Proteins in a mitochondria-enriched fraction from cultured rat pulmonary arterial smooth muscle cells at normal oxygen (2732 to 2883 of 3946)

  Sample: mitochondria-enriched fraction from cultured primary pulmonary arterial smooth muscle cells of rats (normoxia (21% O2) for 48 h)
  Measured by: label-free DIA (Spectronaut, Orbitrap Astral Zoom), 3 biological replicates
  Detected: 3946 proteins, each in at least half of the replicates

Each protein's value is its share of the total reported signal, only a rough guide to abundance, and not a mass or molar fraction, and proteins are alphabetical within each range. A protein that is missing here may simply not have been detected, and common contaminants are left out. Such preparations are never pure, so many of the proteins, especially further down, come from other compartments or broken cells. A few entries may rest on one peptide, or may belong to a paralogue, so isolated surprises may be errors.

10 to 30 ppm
{"Gene name": "A3galt2", "Description": "Alpha-1,3-galactosyltransferase 2", "Known location": "Golgi"}
{"Gene name": "Aasdhppt", "Description": "L-aminoadipate-semialdehyde dehydrogenase-phosphopantetheinyl transferase", "Known location": "cytoplasm and cytosol"}
{"Gene name": "Abhd1", "Description": "Protein ABHD1", "Known location": "membrane"}
{"Gene name": "Adi1", "Description": "Acireductone dioxygenase", "Known location": "cytoplasm and nucleus"}
{"Gene name": "Afg2b", "Description": "ATPase family gene 2 protein homolog B", "Known location": "cytoplasm and cytoskeleton"}
{"Gene name": "Akr1b7", "Description": "Aldo-keto reductase family 1 member B7", "Known location": "cytoplasm"}
{"Gene name": "Akt2", "Description": "RAC-beta serine/threonine-protein kinase", "Known location": "cytoplasm and nucleus"}
{"Gene name": "Alg14", "Description": "UDP-N-acetylglucosamine transferase subunit ALG14", "Known location": "endoplasmic reticulum"}
{"Gene name": "Alpl", "Description": "Alkaline phosphatase, tissue-nonspecific isozyme", "Known location": "cell membrane and extracellular vesicle membrane"}
{"Gene name": "Amph", "Description": "Amphiphysin", "Known location": "cytoplasmic vesicle and secretory vesicle"}
{"Gene name": "Apaf1", "Description": "Apoptotic protease-activating factor 1", "Known location": "cytoplasm"}
{"Gene name": "Apba3", "Description": "Amyloid-beta A4 precursor protein-binding family A member 3", "Known location": "cytoplasm and perinuclear region"}
{"Gene name": "Apoe", "Description": "Apolipoprotein E", "Known location": "secreted and extracellular space"}
{"Gene name": "Arrdc1", "Description": "Arrestin domain-containing protein 1", "Known location": "cell membrane"}
{"Gene name": "Atf6", "Description": "Cyclic AMP-dependent transcription factor ATF-6 alpha", "Known location": "endoplasmic reticulum and Golgi"}
{"Gene name": "Atl1", "Description": "Atlastin-1", "Known location": "endoplasmic reticulum and Golgi"}
{"Gene name": "Bok", "Description": "Bcl-2-related ovarian killer protein", "Known location": "mitochondrion and endoplasmic reticulum"}
{"Gene name": "Brcc3", "Description": "Lys-63-specific deubiquitinase BRCC36", "Known location": "nucleus and cytoplasm"}
{"Gene name": "C9orf72", "Description": "Guanine nucleotide exchange factor C9orf72 homolog", "Known location": "nucleus and cytoplasm"}
{"Gene name": "Camk1", "Description": "Calcium/calmodulin-dependent protein kinase type 1", "Known location": "cytoplasm and nucleus"}
{"Gene name": "Casp8", "Description": "Caspase-8", "Known location": "cytoplasm and nucleus"}
{"Gene name": "Ccdc43", "Description": "Coiled-coil domain-containing protein 43", "Known location": ""}
{"Gene name": "Ccn4", "Description": "CCN family member 4", "Known location": "secreted"}
{"Gene name": "Ccnh", "Description": "Cyclin-H", "Known location": "nucleus"}
{"Gene name": "Cdk4", "Description": "Cyclin-dependent kinase 4", "Known location": "cytoplasm and nucleus"}
{"Gene name": "Cdk5", "Description": "Cyclin-dependent kinase 5", "Known location": "cytoplasm and nucleus"}
{"Gene name": "Cdk9", "Description": "Cyclin-dependent kinase 9", "Known location": "nucleus and cytoplasm"}
{"Gene name": "Ces1f", "Description": "Liver carboxylesterase 1F", "Known location": "lipid droplet and cytoplasm"}
{"Gene name": "Chka", "Description": "Choline kinase alpha", "Known location": "cytoplasm and cytosol"}
{"Gene name": "Ciao1", "Description": "Probable cytosolic iron-sulfur protein assembly protein CIAO1", "Known location": "cytoplasm"}
{"Gene name": "Clcn5", "Description": "H(+)/Cl(-) exchange transporter 5", "Known location": "Golgi and endosome membrane"}
{"Gene name": "Clu", "Description": "Clusterin", "Known location": "secreted and nucleus"}
{"Gene name": "Cnot11", "Description": "CCR4-NOT transcription complex subunit 11", "Known location": "cytoplasm and nucleus"}
{"Gene name": "Cntn2", "Description": "Contactin-2", "Known location": "cell membrane"}
{"Gene name": "Commd5", "Description": "COMM domain-containing protein 5", "Known location": "nucleus"}
{"Gene name": "Crls1", "Description": "Cardiolipin synthase (CMP-forming)", "Known location": "mitochondrion"}
{"Gene name": "Csnk1d", "Description": "Casein kinase I isoform delta", "Known location": "cytoplasm and nucleus"}
{"Gene name": "Ctcf", "Description": "Transcriptional repressor CTCF", "Known location": "nucleus and nucleoplasm"}
{"Gene name": "Cul7", "Description": "Cullin-7", "Known location": "cytoplasm and cytoskeleton"}
{"Gene name": "Cxadr", "Description": "Coxsackievirus and adenovirus receptor homolog", "Known location": "cell membrane and basolateral cell membrane"}
{"Gene name": "Cyct", "Description": "Cytochrome c, testis-specific", "Known location": "mitochondrion"}
{"Gene name": "Cyp4a12", "Description": "Cytochrome P450 4A12", "Known location": "endoplasmic reticulum and microsome membrane"}
{"Gene name": "Cyth3", "Description": "Cytohesin-3", "Known location": "cytoplasm and cytosol"}
{"Gene name": "Dram2", "Description": "DNA damage-regulated autophagy modulator protein 2", "Known location": "lysosome and photoreceptor inner segment"}
{"Gene name": "Elp5", "Description": "Elongator complex protein 5", "Known location": "nucleus and cytoplasm"}
{"Gene name": "Enoph1", "Description": "Enolase-phosphatase E1", "Known location": "cytoplasm and nucleus"}
{"Gene name": "Eri1", "Description": "3'-5' exoribonuclease 1", "Known location": "cytoplasm and nucleus"}
{"Gene name": "Evl", "Description": "Ena/VASP-like protein", "Known location": "cytoplasm and cytoskeleton"}
{"Gene name": "F13a1", "Description": "Coagulation factor XIII A chain", "Known location": "cytoplasm and secreted"}
{"Gene name": "Fcho2", "Description": "F-BAR domain only protein 2", "Known location": "membrane and clathrin-coated pit"}
{"Gene name": "Fer", "Description": "Tyrosine-protein kinase Fer", "Known location": "cytoplasm and cytoskeleton"}
{"Gene name": "Fibin", "Description": "Fin bud initiation factor homolog", "Known location": "secreted and Golgi"}
{"Gene name": "Fkbp5", "Description": "Peptidyl-prolyl cis-trans isomerase FKBP5", "Known location": ""}
{"Gene name": "Ftsj3", "Description": "pre-rRNA 2'-O-ribose RNA methyltransferase FTSJ3", "Known location": "nucleus and nucleolus"}
{"Gene name": "Gdf6", "Description": "Growth/differentiation factor 6", "Known location": "secreted"}
{"Gene name": "Gjb1", "Description": "Gap junction beta-1 protein", "Known location": "cell membrane and cell junction"}
{"Gene name": "Gpr176", "Description": "Probable G-protein coupled receptor 176", "Known location": "cell membrane"}
{"Gene name": "Gramd1a", "Description": "Protein Aster-A", "Known location": "endoplasmic reticulum and cell membrane"}
{"Gene name": "Gripap1", "Description": "GRIP1-associated protein 1", "Known location": "early endosome membrane and recycling endosome membrane"}
{"Gene name": "Gtf2b", "Description": "Transcription initiation factor IIB", "Known location": "nucleus and chromosome"}
{"Gene name": "Gtf3c1", "Description": "General transcription factor 3C polypeptide 1", "Known location": "nucleus"}
{"Gene name": "Gtpbp3", "Description": "5-taurinomethyluridine-[tRNA] synthase subunit GTPB3, mitochondrial", "Known location": "mitochondrion"}
{"Gene name": "Hdhd2", "Description": "Haloacid dehalogenase-like hydrolase domain-containing protein 2", "Known location": ""}
{"Gene name": "Hmgcr", "Description": "3-hydroxy-3-methylglutaryl-coenzyme A reductase", "Known location": "endoplasmic reticulum and peroxisome"}
{"Gene name": "Ikbkg", "Description": "NF-kappa-B essential modulator", "Known location": "cytoplasm and nucleus"}
{"Gene name": "Impa2", "Description": "Inositol monophosphatase 2", "Known location": "cytoplasm"}
{"Gene name": "Ints11", "Description": "Integrator complex subunit 11", "Known location": "nucleus and cytoplasm"}
{"Gene name": "Junb", "Description": "Transcription factor JunB", "Known location": "nucleus"}
{"Gene name": "Ldah", "Description": "Lipid droplet-associated hydrolase", "Known location": "lipid droplet and endoplasmic reticulum"}
{"Gene name": "Lhpp", "Description": "Phospholysine phosphohistidine inorganic pyrophosphate phosphatase", "Known location": "cytoplasm and nucleus"}
{"Gene name": "Lmbrd1", "Description": "Lysosomal cobalamin transport escort protein LMBD1", "Known location": "endoplasmic reticulum and lysosome"}
{"Gene name": "Lrrc8c", "Description": "Volume-regulated anion channel subunit LRRC8C", "Known location": "cell membrane and endoplasmic reticulum"}
{"Gene name": "Lrrfip2", "Description": "Leucine-rich repeat flightless-interacting protein 2", "Known location": ""}
{"Gene name": "Maea", "Description": "E3 ubiquitin-protein transferase MAEA", "Known location": "cytoplasm and nucleus"}
{"Gene name": "Mcfd2", "Description": "Multiple coagulation factor deficiency protein 2 homolog", "Known location": "endoplasmic reticulum and Golgi"}
{"Gene name": "Mettl26", "Description": "Methyltransferase-like 26", "Known location": ""}
{"Gene name": "Micu3", "Description": "Calcium uptake protein 3, mitochondrial", "Known location": "mitochondrion"}
{"Gene name": "Mitf", "Description": "Microphthalmia-associated transcription factor", "Known location": "nucleus and cytoplasm"}
{"Gene name": "Mpp2", "Description": "MAGUK p55 subfamily member 2", "Known location": "cell projection and dendrite"}
{"Gene name": "Msra", "Description": "Mitochondrial peptide methionine sulfoxide reductase", "Known location": "mitochondrion and cytoplasm"}
{"Gene name": "Mtmr6", "Description": "Phosphatidylinositol-3,5-bisphosphate 3-phosphatase MTMR6", "Known location": "cytoplasm and endoplasmic reticulum"}
{"Gene name": "Myg1", "Description": "MYG1 exonuclease", "Known location": "nucleus and nucleoplasm"}
{"Gene name": "Nbn", "Description": "Nibrin", "Known location": "nucleus and chromosome"}
{"Gene name": "Ndufaf6", "Description": "NADH dehydrogenase (ubiquinone) complex I, assembly factor 6", "Known location": "mitochondrion"}
{"Gene name": "Ninj1", "Description": "Ninjurin-1", "Known location": "cell membrane and synaptic cell membrane"}
{"Gene name": "Nmral1", "Description": "NmrA-like family domain-containing protein 1", "Known location": "cytoplasm and perinuclear region"}
{"Gene name": "Nupr1", "Description": "Nuclear protein 1", "Known location": "nucleus and cytoplasm"}
{"Gene name": "P2ry6", "Description": "P2Y purinoceptor 6", "Known location": "cell membrane"}
{"Gene name": "P33monox", "Description": "Putative monooxygenase p33MONOX", "Known location": "cytoplasm"}
{"Gene name": "Pde4dip", "Description": "Myomegalin", "Known location": "cytoplasm and cytoskeleton"}
{"Gene name": "Pde5a", "Description": "cGMP-specific 3',5'-cyclic phosphodiesterase", "Known location": ""}
{"Gene name": "Pdlim4", "Description": "PDZ and LIM domain protein 4", "Known location": "cytoplasm and cytoskeleton"}
{"Gene name": "Pex2", "Description": "Peroxisome biogenesis factor 2", "Known location": "peroxisome"}
{"Gene name": "Pex6", "Description": "Peroxisomal ATPase PEX6", "Known location": "cytoplasm and cytosol"}
{"Gene name": "Phldb1", "Description": "Pleckstrin homology-like domain family B member 1", "Known location": ""}
{"Gene name": "Phyh", "Description": "Phytanoyl-CoA dioxygenase, peroxisomal", "Known location": "peroxisome"}
{"Gene name": "Pip4k2b", "Description": "Phosphatidylinositol 5-phosphate 4-kinase type-2 beta", "Known location": "endoplasmic reticulum and cell membrane"}
{"Gene name": "Pip5k1a", "Description": "Phosphatidylinositol 4-phosphate 5-kinase type-1 alpha", "Known location": "cell membrane and cytoplasm"}
{"Gene name": "Pld2", "Description": "Phospholipase D2", "Known location": "cell membrane"}
{"Gene name": "Ppig", "Description": "Peptidyl-prolyl cis-trans isomerase G", "Known location": "nucleus"}
{"Gene name": "Ppm1b", "Description": "Protein phosphatase 1B", "Known location": "cytoplasm and cytosol"}
{"Gene name": "Ppm1f", "Description": "Protein phosphatase 1F", "Known location": ""}
{"Gene name": "Pqbp1", "Description": "Polyglutamine-binding protein 1", "Known location": "nucleus and cytoplasmic granule"}
{"Gene name": "Prmt3", "Description": "Protein arginine N-methyltransferase 3", "Known location": "cytoplasm and cytosol"}
{"Gene name": "Prp4k", "Description": "Serine/threonine-protein kinase PRP4 homolog", "Known location": "nucleus and chromosome"}
{"Gene name": "Prpsap2", "Description": "Phosphoribosyl pyrophosphate synthase-associated protein 2", "Known location": ""}
{"Gene name": "Ptgr2", "Description": "Prostaglandin reductase 2", "Known location": "cytoplasm"}
{"Gene name": "Ptms", "Description": "Parathymosin", "Known location": ""}
{"Gene name": "Ptp4a1", "Description": "Protein tyrosine phosphatase type IVA 1", "Known location": "cell membrane and early endosome"}
{"Gene name": "Ptprf", "Description": "Receptor-type tyrosine-protein phosphatase F", "Known location": "membrane"}
{"Gene name": "Rab15", "Description": "Ras-related protein Rab-15", "Known location": "cell membrane"}
{"Gene name": "Rabep2", "Description": "Rab GTPase-binding effector protein 2", "Known location": "cytoplasm and early endosome"}
{"Gene name": "Ripk3", "Description": "Receptor-interacting serine/threonine-protein kinase 3", "Known location": "cytoplasm and cytosol"}
{"Gene name": "Rpa2", "Description": "Replication protein A 32 kDa subunit", "Known location": "nucleus and pml body"}
{"Gene name": "Sdad1", "Description": "Protein SDA1 homolog", "Known location": "nucleus and nucleolus"}
{"Gene name": "Sdc4", "Description": "Syndecan-4", "Known location": "membrane and secreted"}
{"Gene name": "Serpina10", "Description": "Protein Z-dependent protease inhibitor", "Known location": "secreted"}
{"Gene name": "Sgms1", "Description": "Phosphatidylcholine:ceramide cholinephosphotransferase 1", "Known location": "Golgi"}
{"Gene name": "Slc22a6", "Description": "Solute carrier family 22 member 6", "Known location": "cell membrane and basolateral cell membrane"}
{"Gene name": "Slc30a4", "Description": "Probable proton-coupled zinc antiporter SLC30A4", "Known location": "endosome membrane and late endosome membrane"}
{"Gene name": "Slc39a13", "Description": "Zinc transporter ZIP13", "Known location": "Golgi and cytoplasmic vesicle membrane"}
{"Gene name": "Slc39a6", "Description": "Zinc transporter ZIP6", "Known location": "cell membrane and cell projection"}
{"Gene name": "Slc4a7", "Description": "Sodium bicarbonate cotransporter 3", "Known location": "basolateral cell membrane and apical cell membrane"}
{"Gene name": "Slc9a9", "Description": "Sodium/hydrogen exchanger 9", "Known location": "late endosome membrane and early endosome membrane"}
{"Gene name": "Smpx", "Description": "Small muscular protein", "Known location": ""}
{"Gene name": "Snrpc", "Description": "U1 small nuclear ribonucleoprotein C", "Known location": "nucleus"}
{"Gene name": "Snx15", "Description": "Sorting nexin-15", "Known location": "cytoplasm and membrane"}
{"Gene name": "Stmn1", "Description": "Stathmin", "Known location": "cytoplasm and cytoskeleton"}
{"Gene name": "Synj1", "Description": "Synaptojanin-1", "Known location": "membrane and cytoplasm"}
{"Gene name": "Tdrd7", "Description": "Tudor domain-containing protein 7", "Known location": "cytoplasm"}
{"Gene name": "Timmdc1", "Description": "Complex I assembly factor TIMMDC1, mitochondrial", "Known location": "mitochondrion"}
{"Gene name": "Tmem204", "Description": "Transmembrane protein 204", "Known location": "cell junction and adherens junction"}
{"Gene name": "Tomm22", "Description": "Mitochondrial import receptor subunit TOM22 homolog", "Known location": "mitochondrion"}
{"Gene name": "Tpst1", "Description": "Protein-tyrosine sulfotransferase 1", "Known location": "Golgi"}
{"Gene name": "Tpst2", "Description": "Protein-tyrosine sulfotransferase 2", "Known location": "Golgi"}
{"Gene name": "Trappc2l", "Description": "Trafficking protein particle complex subunit 2-like protein", "Known location": "cytoplasm and perinuclear region"}
{"Gene name": "Trim3", "Description": "Tripartite motif-containing protein 3", "Known location": "cytoplasm and early endosome"}
{"Gene name": "Trio", "Description": "Triple functional domain protein", "Known location": "cytoplasm and cell projection"}
{"Gene name": "Tsc2", "Description": "Tuberin", "Known location": "lysosome and cytoplasm"}
{"Gene name": "Uba3", "Description": "NEDD8-activating enzyme E1 catalytic subunit", "Known location": ""}
{"Gene name": "Ubl4a", "Description": "Ubiquitin-like protein 4A", "Known location": "cytoplasm and cytosol"}
{"Gene name": "Usp30", "Description": "Ubiquitin carboxyl-terminal hydrolase 30", "Known location": "mitochondrion"}
{"Gene name": "Vwa7", "Description": "von Willebrand factor A domain-containing protein 7", "Known location": "secreted"}
{"Gene name": "Wdr77", "Description": "Methylosome protein WDR77", "Known location": "nucleus and cytoplasm"}
{"Gene name": "Wdr81", "Description": "WD repeat-containing protein 81", "Known location": "early endosome membrane and late endosome membrane"}
{"Gene name": "Xab2", "Description": "Pre-mRNA-splicing factor SYF1", "Known location": "nucleus"}
{"Gene name": "Xylt2", "Description": "Xylosyltransferase 2", "Known location": "Golgi and secreted"}
{"Gene name": "Ylpm1", "Description": "YLP motif-containing protein 1", "Known location": "nucleus"}
{"Gene name": "Zdhhc2", "Description": "Palmitoyltransferase ZDHHC2", "Known location": "postsynaptic density and postsynaptic recycling endosome membrane"}
{"Gene name": "Zdhhc3", "Description": "Palmitoyltransferase ZDHHC3", "Known location": "Golgi"}
{"Gene name": "Zranb2", "Description": "Zinc finger Ran-binding domain-containing protein 2", "Known location": "nucleus"}
{"Gene name": "Zwint", "Description": "Outer kinetochore KNL1 complex subunit ZWINT", "Known location": "nucleus and chromosome"}